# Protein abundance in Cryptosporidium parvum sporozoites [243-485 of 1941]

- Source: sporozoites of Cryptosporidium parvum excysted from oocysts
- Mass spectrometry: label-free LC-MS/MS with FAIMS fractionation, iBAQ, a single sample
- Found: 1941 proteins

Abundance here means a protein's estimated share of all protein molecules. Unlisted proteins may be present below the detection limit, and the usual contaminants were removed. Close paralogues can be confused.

| symbol | protein | amount (%) |
| --- | --- | --- |
| CPATCC_0005320 | Palmitoyltransferase | 0.06 |
| cgd5_1670 | Uncharacterized protein | 0.06 |
| CPATCC_0036150 | Adenylate kinase/UMP-CMP kinase | 0.06 |
| CPATCC_0028960 | Stress-induced protein sti1-like protein with TPR repeat | 0.059 |
| cgd3_1760 | Uncharacterized protein | 0.057 |
| cgd6_3020 | Uncharacterized protein | 0.057 |
| cgd2_820 | Putative translation initiation factor 1 (eIF1), SUI1p | 0.056 |
| CPATCC_0034060 | cAMP-dependent protein kinase | 0.056 |
| cgd8_1850 | E2F like domain containing transcription factor with the wHTH fold | 0.055 |
| CPATCC_0029380 | Proteasome subunit alpha type | 0.054 |
| cgd8_5300 | Signal peptide containing protein | 0.054 |
| CPATCC_0019310 | unspecified product | 0.054 |
| CPATCC_0010080 | Protein translocase complex,SecE/Sec61-gamma subunit | 0.053 |
| cgd8_3520 | Secreted protein with cysteine rich repeats and a mucin like threonine rich repeat, signal peptide | 0.051 |
| CPATCC_0014170 | Vesicle-associated membrane protein with MSP (Major sperm protein) domain | 0.051 |
| cgd7_4720 | Uncharacterized protein | 0.05 |
| cgd7_4500 | Sgnal peptide, large secreted protein | 0.05 |
| CPATCC_0033190 | Ubiquitin-conjugating enzyme | 0.05 |
| CPATCC_0029990 | Proteasome subunit beta type | 0.05 |
| CPATCC_0004330 | Uncharacterized protein | 0.049 |
| CPATCC_0021720 | Bifunctional dihydrofolate reductase/thymidylate synthase | 0.049 |
| cgd6_1430 | Transcription factor E2F wHTH only | 0.048 |
| cgd3_880 | Uncharacterized protein | 0.048 |
| cgd6_2690 | Peptidylprolyl isomerase | 0.048 |
| cgd2_430 | Signal peptide, serine proline rich, possible low mw mucin glycoprotein locus of 6 genes | 0.048 |
| cgd4_670 | Oocyst wall protein 3 | 0.048 |
| CPATCC_0020110 | Uncharacterized protein | 0.047 |
| cgd6_3220 | RAS small GTpases RIC1/ypt1 | 0.047 |
| cgd1_280 | Short chain dehydrogenase/reductase of the rossmann fold, signal peptide | 0.047 |
| CPATCC_0039480 | Aspartate--ammonia ligase | 0.047 |
| cgd7_1830 | Secreted UDP-N-acetylglucosamine pyrophosphorylase family protein, signal peptide | 0.046 |
| cgd3_1540 | Large protein with signal peptide. cysteine-rich, threonine-rich, possible mucin | 0.046 |
| CPATCC_0015550 | Uncharacterized protein | 0.046 |
| CPATCC_0009930 | Thioredoxin | 0.046 |
| CPATCC_0026110 | Adenylate kinase | 0.046 |
| cgd2_530 | Proteasome subunit beta | 0.046 |
| CPATCC_0030120 | Dynein light chain type 1/2 | 0.045 |
| CPATCC_0020340 | Ubiquilin | 0.045 |
| CPATCC_0007420 | STOP repeat protein involved in microtubule stabilization (Possible variant metal binding site at N-terminus) | 0.044 |
| CPATCC_0031040 | Fibrillin/EGF-like calcium-binding conserved site-containing protein | 0.044 |
| cgd1_3810 | Uncharacterized protein | 0.044 |
| cgd7_1890 | KH domain protein | 0.044 |
| cgd8_4430 | Translation initiation factor if-2 betam beta subunit ZnR | 0.043 |
| CPATCC_0006210 | type 3 Malate dehydrogenase | 0.043 |
| CPATCC_0038870 | H/ACA ribonucleoprotein complex subunit Nop10 | 0.043 |
| cgd3_2530 | Proteasome subunit beta | 0.042 |
| CPATCC_0001760 | Vacuolar ATP synthase subunit B | 0.042 |
| cgd6_4160 | EF-hands domain containing protein | 0.042 |
| CPATCC_0010250 | Thioredoxin-like protein | 0.042 |
| cgd4_3000 | Dbp1p, eIF4a-1 family RNA SFII helicase (DEXDC+HELICc) | 0.041 |
| cgd8_320 | Uncharacterized protein | 0.041 |
| CPATCC_0010180 | Zinc finger C2H2 type domain containing protein | 0.041 |
| cgd2_210 | Glycerol-3-phosphate dehydrogenase | 0.04 |
| CPATCC_0025610 | Chromatin target of PRMT1 protein-like protein | 0.04 |
| cgd2_250 | V-type proton ATPase subunit G | 0.04 |
| CPATCC_0039500 | Tryptophan synthase beta chain | 0.04 |
| CPATCC_0001920 | ATP-dependent RNA helicase,putative | 0.039 |
| CPATCC_0031880 | Calmodulin-domain protein kinase 1 | 0.039 |
| CPATCC_0008070 | Ribosomal protein L40e | 0.038 |
| CPATCC_0007830 | Sm-like protein Lsm6/SmF | 0.038 |
| CPATCC_0014570 | Polyadenylate-binding protein | 0.037 |
| CPATCC_0032610 | Initiation factor eIF2 gamma subunit/Elongation factor Tu | 0.036 |
| cgd2_440 | Signal peptide, serine proline rich, possible low mw mucin glycoprotein locus of 6 genes | 0.036 |
| CPATCC_0022490 | RNA recognition motif domain containing protein | 0.036 |
| CPATCC_0003570 | RNA recognition motif domain containing protein | 0.036 |
| CPATCC_0038430 | Actin | 0.035 |
| CPATCC_0038480 | Eukaryotic initiation factor 4A | 0.035 |
| cgd8_4720 | serine--tRNA ligase | 0.035 |
| cgd2_600 | T-complex prote | 0.034 |
| CPATCC_0001790 | Iron-containing alcohol dehydrogenase | 0.034 |
| CPATCC_0038210 | Acyl-CoA-binding protein ACBP with Ankyrin repeat | 0.034 |
| CPATCC_0016720 | Chaperonin Cpn60/TCP-1 protein | 0.034 |
| cgd8_2150 | Proliferating cell nuclear antigen | 0.034 |
| CPATCC_0030810 | Signal peptide containing protein | 0.034 |
| cgd5_4370 | Peptidase_S9 domain-containing protein | 0.034 |
| CPATCC_0030710 | Activator of Hsp90 ATPase 1-like protein | 0.033 |
| cgd6_3270 | 26S proteasome regulatory subunit RPN11 | 0.033 |
| cgd2_50 | SIK1 nucleolar protein Nop56 | 0.033 |
| cgd2_480 | Uncharacterized protein | 0.033 |
| CPATCC_0032980 | Protein phosphatase 2C | 0.033 |
| CPATCC_0017140 | Ubiquitin-like modifier-activating enzyme Apg7 | 0.033 |
| cgd6_2970 | tyrosine--tRNA ligase | 0.033 |
| CPATCC_0020390 | Ubiquitin-activating enzyme E1 | 0.032 |
| cgd2_3110 | Macro domain-containing protein | 0.031 |
| cgd4_2540 | 26S proteasome regulatory subunit 26b like AAA ATpase | 0.031 |
| cgd6_5140 | ERGIC-53-like mannose binding lectin that is a type I membrane protein, transmembrane domain near C, signal peptide | 0.031 |
| cgd6_3850 | HOI-POLLOI protein U4/U6.U5 snRNP component Snu13p pelota RNA binding domain containing protein | 0.031 |
| cgd8_3970 | NAP, nucleosome assembly protein | 0.03 |
| cgd1_1280 | Domain KOG1676, K-homology type RNA binding proteins | 0.03 |
| EIF6 | Eukaryotic translation initiation factor 6 | 0.029 |
| cgd7_4680 | Hypothetical secreted protein | 0.029 |
| cgd8_3330 | Eukaryotic translation initiation factor 4C | 0.029 |
| CPATCC_0017370 | Proteasome subunit alpha type | 0.028 |
| cgd5_2760 | Uncharacterized protein | 0.028 |
| CPATCC_0029940 | TCP-1/cpn60 chaperonin | 0.028 |
| cgd5_2190 | Nuc1p like endonuclease G | 0.028 |
| cgd6_5270 | Uncharacterized protein | 0.027 |
| CPATCC_0028760 | Proteasome subunit alpha type | 0.027 |
| CPATCC_0018730 | T-complex protein 1 subunit gamma | 0.027 |
| CPATCC_0007590 | Chitin-binding type-2 domain containing protein | 0.027 |
| CPATCC_0028260 | Uncharacterized protein | 0.026 |
| cgd6_40 | Serine repeat antigen | 0.026 |
| cgd2_270 | Eukaryotic translation initiation factor 3 subunit D | 0.025 |
| cgd4_2370 | Lysine--tRNA ligase | 0.025 |
| cgd8_3120 | Uncharacterized protein | 0.025 |
| cgd7_1680 | Rab7 GTPase, putative | 0.025 |
| cgd3_300 | Rasputin. nuclear transport factor 2 (NTF2) domain plus RRM domain | 0.025 |
| cgd3_1710 | Uncharacterized protein | 0.025 |
| CPATCC_0029500 | 26S proteasome subunit P45/AAA+ ATPase core domain containing protein | 0.025 |
| cgd2_390 | Uncharacterized protein | 0.024 |
| cgd6_2220 | Membrane-associated protein with 6 transmembrane domains possible apicomplexan conserved, duplicated adjacent protein | 0.024 |
| cgd6_4350 | 26S proteasome regulatory subunit 7 (RPT1)-like | 0.024 |
| CPATCC_0034760 | Multiprotein bridging factor 1 | 0.024 |
| cgd3_2200 | Proteasome subunit alpha type | 0.024 |
| cgd4_2980 | RhoGAP domain containing protein with a Sec14D domain at the N-terminus | 0.024 |
| cgd1_420 | Proteasome subunit beta | 0.024 |
| CPATCC_0018720 | TCP-1/cpn60 chaperonin | 0.024 |
| CPATCC_0007460 | Prefoldin subunit | 0.024 |
| cgd6_960 | Cysteinyl-tRNA synthetase | 0.024 |
| cgd8_3590 | Predicted secreted protein | 0.024 |
| SSAT | Diamine acetyltransferase | 0.023 |
| cgd3_1820 | Protein transport protein SEC23 | 0.023 |
| CPATCC_0022470 | WD40-repeat-containing protein | 0.023 |
| CPATCC_0033080 | NOP5NT/snoRNA binding domain containing protein | 0.023 |
| cgd2_3220 | Sc6p-like, SM domain | 0.023 |
| cgd6_5280 | Uncharacterized protein | 0.023 |
| CPATCC_0034620 | Aminopeptidase I zinc metalloprotease (M18) | 0.023 |
| CPATCC_0017060 | ABC transporter | 0.023 |
| cgd7_4220 | TCP-1 chaperonin | 0.023 |
| cgd3_1730 | Signal peptide containing protein | 0.023 |
| cgd8_4510 | Uncharacterized protein | 0.023 |
| cgd8_3790 | Sec14'Sec14 | 0.022 |
| cgd7_4880 | Signal peptide plus GPI anchored membrane protein | 0.022 |
| CPATCC_0025010 | Arginine-tRNA ligase | 0.022 |
| cgd2_1910 | Putative phosphatidylinositol-4-phosphate 5-kinase, MORN beta hairpin repeats glycine-rich protein | 0.022 |
| cgd5_1270 | Translocation protein SEC62 | 0.022 |
| cgd8_4260 | Ubiquitin-like domain-containing protein | 0.022 |
| CPATCC_0017130 | Uncharacterized protein | 0.022 |
| cgd4_2220 | Putative double-stranded DNA-binding domain, small conserved protein | 0.022 |
| CPATCC_0000830 | Glutamyl-tRNA synthetase | 0.022 |
| CPATCC_0022330 | ATPase V1 complex subunit D | 0.022 |
| cgd2_3330 | APG-1 like HSP70 domain containing protein, signal peptide plus likely ER retention motif | 0.022 |
| CPATCC_0028910 | dTDP-glucose 4-6-dehydratase-like protein | 0.022 |
| CPATCC_0023670 | T-complex protein 1 subunit delta | 0.021 |
| CPATCC_0023750 | PH domain containing protein | 0.021 |
| cgd1_2130 | glutamine--tRNA ligase | 0.021 |
| cgd6_4390 | Putative low complexity protein | 0.021 |
| cgd7_180 | Lipoprotein | 0.02 |
| cgd8_2330 | Proton-translocating NAD(P)(+) transhydrogenase | 0.02 |
| CPATCC_0003490 | S-adenosyl-L-methionine-dependent methyltransferase | 0.02 |
| cgd1_950 | Uncharacterized protein | 0.02 |
| CPATCC_0010260 | RNA polymerase II Rpb3/Rpb11 | 0.02 |
| CPATCC_0011230 | Eukaryotic translation initiation factor 2 alpha subunit/S1 RNA binding domain containing protein | 0.02 |
| CPATCC_0007040 | Glycosyltransferase 2-like protein | 0.02 |
| cgd7_2270 | Hypothetical low complexity protein | 0.02 |
| cgd8_3350 | Oocyst wall protein 4 | 0.019 |
| CPATCC_0014050 | Uncharacterized protein | 0.019 |
| cgd5_4210 | Proteasome subunit beta | 0.019 |
| CPATCC_0018170 | MYND finger domain containing protein | 0.019 |
| cgd6_70 | CAAX prenyl protease | 0.019 |
| cgd7_5180 | Eukaryotic translation initiation factor 3 subunit H | 0.019 |
| CPATCC_0030240 | Protein transport Sec61-beta/Sbh | 0.019 |
| CPATCC_0005710 | Uncharacterized protein | 0.019 |
| cgd1_2400 | Signal peptide, secreted protein | 0.019 |
| cgd3_2390 | Proliferation-associated protein 2G4 metalloprotease, creatinase/aminopeptidase fold | 0.019 |
| cgd5_1760 | H/ACA ribonucleoprotein complex subunit | 0.019 |
| cgd5_1710 | CTP synthas | 0.018 |
| cgd8_110 | Transmembrane protein | 0.018 |
| cgd6_3630 | Secreted protein with ankyrin repeats, signal peptide plus transmembrane domain or GPI anchor | 0.018 |
| CPATCC_0024490 | Alcohol dehydrogenase | 0.018 |
| cgd8_4020 | Uncharacterized protein | 0.018 |
| CPATCC_0037380 | Golgi apparatus membrane protein TVP15 | 0.018 |
| CPATCC_0004050 | Uncharacterized protein | 0.018 |
| cgd8_5380 | Uncharacterized protein | 0.018 |
| cgd6_880 | Gdb1p glycogen debranching enzyme | 0.018 |
| cgd2_1290 | Uncharacterized protein | 0.018 |
| CPATCC_0029860 | RNA polymerase Rpb5 | 0.018 |
| CPATCC_0009490 | Proteasome subunit alpha | 0.018 |
| CPATCC_0011210 | unspecified product | 0.017 |
| CPATCC_0005840 | cAMP-dependent protein kinase regulatory subunit | 0.017 |
| CPATCC_0018150 | Eukaryotic translation initiation factor 3 subunit G | 0.017 |
| CPATCC_0008120 | ARF/SAR type small GTPase superfamily | 0.017 |
| cgd3_1400 | Pyrophosphate--fructose 6-phosphate 1-phosphotransferase | 0.017 |
| cgd3_3150 | Rab5 like small GTpase | 0.017 |
| CPATCC_0008990 | Chaperonin Cpn60/TCP-1 | 0.017 |
| CPATCC_0020580 | Papain family cysteine protease | 0.017 |
| CPATCC_0028250 | Glutaredoxin | 0.017 |
| CPATCC_0017690 | Ubiquitin-conjugating enzyme | 0.016 |
| cgd8_1030 | Diadenosine tetraphosphate synthetase | 0.016 |
| cgd5_180 | Rdx family protein | 0.016 |
| cgd1_3510 | TSP1 domain-containing protein TSP3 | 0.016 |
| CPATCC_0000880 | 26S proteasome subunit P45/AAA+ ATpase | 0.016 |
| cgd7_4670 | Uncharacterized protein | 0.016 |
| cgd7_2650 | S-adenosylmethionine synthase | 0.016 |
| CPATCC_0024420 | leucine aminopeptidase | 0.016 |
| CPATCC_0007490 | unspecified product | 0.016 |
| cgd7_1400 | Signal peptide containing protein | 0.016 |
| CPATCC_0021390 | GDP dissociation inhibitor | 0.016 |
| CPATCC_0012380 | 26s protease regulatory subunit P45 | 0.016 |
| cgd4_530 | 26S proteasome regulatory subunit 5a with a vWA domain and two ubiquitin interacting motifs (UIM) | 0.016 |
| cgd2_1160 | Eukaryotic translation initiation factor 3 subunit L | 0.015 |
| cgd2_3070 | High mobility group (HMG)-box | 0.015 |
| cgd8_1770 | HxYxP motif containing repeats seen only in C. elegans F29G6.3b, signal peptide | 0.015 |
| cgd6_1980 | Uncharacterized protein | 0.015 |
| CPATCC_0038810 | Dynamin-like protein | 0.015 |
| cgd7_4160 | Extracellular protein with a signal peptide followed by family 2 glycosyltransferase and ricin domains | 0.015 |
| CPATCC_0013370 | Signal recognition particle SRP19 subunit | 0.015 |
| cgd3_3470 | Proliferating cell nuclear antigen | 0.015 |
| cgd6_1020 | Translation initiation factor if-4E | 0.015 |
| cgd8_3270 | DNAJ'DNAJ protein | 0.015 |
| CPATCC_0037460 | Longin domain-containing Synaptobrevin | 0.015 |
| cgd1_1570 | Transcription factor E2F | 0.015 |
| cgd6_3720 | Pyrroline-5-carboxylate reductase | 0.015 |
| CPATCC_0022030 | Uncharacterized protein | 0.015 |
| CPATCC_0031710 | Ribosomal protein L7Ae/L30e/S12e/Gadd45 | 0.015 |
| CPATCC_0012550 | Uncharacterized protein | 0.015 |
| cgd6_1030 | Uncharacterized protein | 0.014 |
| CPATCC_0019350 | DNA-directed RNA polymerase subunit N/Rpb10 | 0.014 |
| CPATCC_0038270 | Alpha beta hydrolase | 0.014 |
| cgd4_540 | V-type proton ATPase subunit C | 0.014 |
| CPATCC_0017440 | Rab11, putative | 0.014 |
| cgd7_4730 | UV excision repair protein RAD23 | 0.014 |
| cgd8_1040 | Uncharacterized protein | 0.014 |
| cgd5_3950 | Ran-binding protein | 0.014 |
| CPATCC_0022170 | Winged helix-turn-helix DNA-binding domain containing protein | 0.014 |
| CPATCC_0012940 | Polysaccharide pyruvyl transferase with Fringe-like domain | 0.014 |
| CPATCC_0007280 | Aspartate--tRNA ligase | 0.014 |
| cgd5_20 | Signal peptide containing protein | 0.014 |
| cgd1_590 | Uncharacterized protein | 0.014 |
| cgd3_2470 | Uncharacterized protein | 0.014 |
| CPATCC_0033680 | Signal peptidase complex subunit 3 | 0.014 |
| CPATCC_0036550 | Ribosome-binding ATPase YchF/Obg-like ATPase 1 | 0.014 |
| cgd8_4880 | 3 transmembrane region protein | 0.014 |
| cgd3_510 | Putative fucose translocatorw ith 8 transmembrane domains, within locus of 3 paralogous genes | 0.014 |
| CPATCC_0029010 | DnaJ domain containing protein | 0.014 |
| CPATCC_0028740 | Translation elongation factor EF-1 subunit alpha | 0.014 |
| cgd7_550 | Uncharacterized protein | 0.013 |
| cgd6_1700 | Nuclear cap-binding protein subunit 2 | 0.013 |
| CPATCC_0010460 | Sm-like protein LSm5 | 0.013 |
| cgd5_670 | RuvB-like helicase | 0.013 |
| CPATCC_0006430 | Sm-like protein Lsm3 | 0.013 |
| CPATCC_0034860 | PUA/Pseudouridine synthase II N-terminal/Dyskerin-like/tRNA pseudouridylate synthase B C-terminal domain containing protein | 0.013 |
| cgd3_3430 | Amine oxid | 0.013 |